## Citramalyl-CoA lyase, mitochondrial (Clybl) in Rattus norvegicus [Q5I0K3]

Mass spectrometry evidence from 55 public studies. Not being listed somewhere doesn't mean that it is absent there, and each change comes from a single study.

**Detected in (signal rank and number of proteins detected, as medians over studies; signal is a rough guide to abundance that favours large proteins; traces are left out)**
- heart left ventricle — #430 of 3300 (5 studies, 270 to 1000)
- left ventricle — #590 of 5400 (1 study)
- kidney tubules — #620 of 5900 (1 study)
- right ventricle — #550 of 3200 (2 studies, 510 to 590)
- right atrium — #810 of 5700 (1 study)
- glomerulus — #900 of 6200 (1 study)
- left atrium — #860 of 5600 (1 study)
- heart — #530 of 2100 (13 studies, middle half 480 to 620)
- kidney — #830 of 4000 (6 studies, 640 to 1800)
- heart ventricle — #610 of 2100 (1 study)
- atrial cardiomyocytes — #1200 of 4400 (1 study)
- neurointermediate lobe of pituitary — #1900 of 7400 (2 studies, 1500 to 2300)
- nucleus accumbens — #1800 of 5900 (2 studies, 800 to 2800)
- cardiomyocytes — #1400 of 3500 (2 studies, 810 to 2000)
- liver — #1400 of 3400 (11 studies, middle half 1200 to 1600)
- skeletal muscle — #1400 of 2600 (2 studies, 930 to 1800)
- visual cortex — #1200 of 1900 (1 study)
- hippocampus — #2400 of 8000 (3 studies, 1400 to 4400)
- primary hepatocytes — #1300 of 2200 (1 study)
- cultured neuronal cells — #2300 of 6300 (1 study)
- lateral septum — #2000 of 3800 (1 study)
- brain — #1800 of 2800 (3 studies, 1800 to 2600)
- testis — #1900 of 3000 (4 studies, 1700 to 2800)
- medial prefrontal cortex — #2400 of 4500 (1 study)
- frontal cortex — #3100 of 6700 (1 study)
- spinal cord — #3700 of 6200 (3 studies, 2200 to 4000)
- bone marrow mesenchymal stromal cells — #4600 of 7300 (1 study)
- INS-1E cells — #5700 of 10000 (1 study)

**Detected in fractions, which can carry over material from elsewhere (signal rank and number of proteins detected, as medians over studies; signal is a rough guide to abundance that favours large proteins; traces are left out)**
- outer renal cortex, depleted of abundant proteins — #390 of 1500 (1 study)
- juxtamedullary renal cortex, depleted of abundant proteins — #420 of 1500 (1 study)

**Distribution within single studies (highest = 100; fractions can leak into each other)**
- heart 100, kidney 54, liver 36, skeletal muscle 24, down to spleen 2
- kidney 100, skeletal muscle 44, testis 25, lung 14

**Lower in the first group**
- myocardial infarction vs sham operation, 15 days after operation — heart tissue of rats — 1.5-fold (n=3)
- Tbx18 transduction vs GFP transduction — neonatal rat ventricular myocytes in culture — 1.7-fold (n=5)
- 3D spheroid culture vs 2D monolayer culture — primary cells from DMBA-induced mammary tumours of female Wistar rats, expanded in culture — 5.5-fold (n=5)

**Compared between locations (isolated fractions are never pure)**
- kidney vs lung — Rattus norvegicus — 15-fold higher (n=8, technical repeats)
- kidney vs liver — Rattus norvegicus — 1.6-fold higher (n=3)
- tubules vs glomeruli, after ex vivo perifusion — Rattus norvegicus — 2.1-fold higher (n=3)
- left atrium vs left ventricle — heart tissue of rats — 1.9-fold lower (n=3)
- liver vs brain — Rattus norvegicus — 3.1-fold higher (n=8, technical repeats)
- lung vs kidney — Rattus norvegicus — 7.6-fold lower (n=4)
- right atrium vs right ventricle — heart tissue of rats — 1.8-fold lower (n=3)
- skeletal muscle vs heart — Rattus norvegicus — 3.5-fold lower (n=8, technical repeats)
- leg muscle vs kidney — Rattus norvegicus — 2.1-fold lower (n=4)
- testis vs kidney — Rattus norvegicus — 3.8-fold lower (n=4)